# Cricetulus griseus I79_020822, Protein RRP5-like

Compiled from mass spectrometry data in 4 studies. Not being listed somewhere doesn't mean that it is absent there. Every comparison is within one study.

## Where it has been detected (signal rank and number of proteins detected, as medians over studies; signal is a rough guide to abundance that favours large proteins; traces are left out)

- CHO-K1GS cells: rank 260 of 4700 (1 study)
- CHO-K1 cells: rank 930 of 4400 (3 studies, 130 to 1100)

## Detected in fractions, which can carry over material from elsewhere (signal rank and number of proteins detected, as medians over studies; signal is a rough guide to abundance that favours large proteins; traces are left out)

- CHO cells, subcellular fractions pooled: rank 1100 of 4600 (1 study)